# Sudden heat shock versus control temperature in gut-free honey bee (Apis mellifera) bodies without pollen, day 14

Caged adult honey bees fed no pollen were either held at a control temperature or subjected to sudden heat shock, then sampled after fourteen days. Their guts were removed, and the remaining bodies were pooled by cage for protein analysis. Heat stress in insects typically induces heat shock proteins, which help refold or protect damaged proteins.

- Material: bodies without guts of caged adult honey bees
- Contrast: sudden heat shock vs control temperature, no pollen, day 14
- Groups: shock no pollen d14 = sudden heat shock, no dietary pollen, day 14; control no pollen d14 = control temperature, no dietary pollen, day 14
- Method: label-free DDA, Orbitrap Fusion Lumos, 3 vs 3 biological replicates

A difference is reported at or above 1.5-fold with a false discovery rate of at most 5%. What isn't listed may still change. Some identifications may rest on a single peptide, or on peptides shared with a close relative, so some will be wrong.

Of 1495 proteins compared, 2 were higher and 1 lower in “shock no pollen d14” than in “control no pollen d14”.

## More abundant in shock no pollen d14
Gene	Protein name	Factor	Replicates agreeing	q
LOC724865	ABC transporter G family member 20	7.2×	3/3	0.02
724274	Protein lethal(2)essential for life	4.4×	3/3	0.02

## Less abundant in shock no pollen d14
Gene	Protein	Factor	Replicates agreeing	q
550885	Nicotinate phosphoribosyltransferase	5.1×	3/3	0.02

Protein lethal(2)essential for life is a small heat shock protein of the alpha-crystallin family, and its rise fits a proteotoxic stress response. Few proteins passed the test, in line with the modest overall proteome response to heat. Some of the same shift is also seen in control bees sampled at day 7, so part of it may reflect colony or time effects rather than heat alone.